**Sus scrofa HtrA serine peptidase 2 (HTRA2)**

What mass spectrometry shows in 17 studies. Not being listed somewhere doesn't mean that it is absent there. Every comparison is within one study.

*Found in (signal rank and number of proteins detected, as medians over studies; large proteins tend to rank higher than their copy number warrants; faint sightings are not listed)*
oocytes  no. 160 of 1700 (1 study)
proximal colon  no. 1400 of 3500 (1 study)
cecum  no. 1500 of 3500 (1 study)
heart  no. 1200 of 2400 (1 study)
duodenum  no. 1500 of 3500 (1 study)
pituitary gland  no. 2100 of 6400 (1 study)
cerebral cortex  no. 1800 of 4600 (1 study)
sperm  no. 1100 of 1700 (1 study)
liver  no. 2100 of 5600 (1 study)
kidney  no. 1700 of 3300 (1 study)
distal colon  no. 1600 of 3200 (1 study)
heart left ventricle  no. 1800 of 3500 (1 study)
pancreatic ductal organoids  no. 2900 of 8300 (1 study)
pancreas  no. 2700 of 6500 (2 studies, 1900 to 3600)
skeletal muscle  no. 2100 of 3000 (1 study)
granulosa cells  no. 2200 of 3100 (1 study)
longissimus dorsi muscle  no. 2800 of 5100 (1 study)
caudate nucleus  no. 2800 of 5100 (1 study)
anterior pituitary cells  no. 3300 of 6400 (1 study)
lung  no. 3300 of 6100 (1 study)

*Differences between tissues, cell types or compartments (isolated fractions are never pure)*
jejunum vs proximal colon — gastrointestinal mucus of adult pig — 1.5x lower (n=3)